# PC 19:0_22:6

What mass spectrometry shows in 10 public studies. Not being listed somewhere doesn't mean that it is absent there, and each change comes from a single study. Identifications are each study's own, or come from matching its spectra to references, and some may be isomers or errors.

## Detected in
* liver (Mus musculus) | 3 studies
* left ventricle (Homo sapiens) | 2 studies
* heart (Mus musculus) | 2 studies
* skeletal muscle (Danio rerio) | 1 study
* brown adipose tissue (Mus musculus) | 1 study
* ear skin (Mus musculus) | 1 study
* kidney (Mus musculus) | 1 study
* skeletal muscle (Mus musculus) | 1 study
* liver tumor (Mus musculus) | 1 study
* CD8+ T cells (Mus musculus) | 1 study

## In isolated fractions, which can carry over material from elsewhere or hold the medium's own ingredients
* heart, mitochondria (Mus musculus) | 1 study
* skeletal muscle, mitochondria (Mus musculus) | 1 study

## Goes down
* brown adipose tissue of 8-10 week old male C57BL/6J mice | Fads2 knockout vs wild type | 2.3x (n=3)
* skeletal muscle of 8-10 week old male C57BL/6J mice | Fads2 knockout vs wild type | 1.7x (n=3)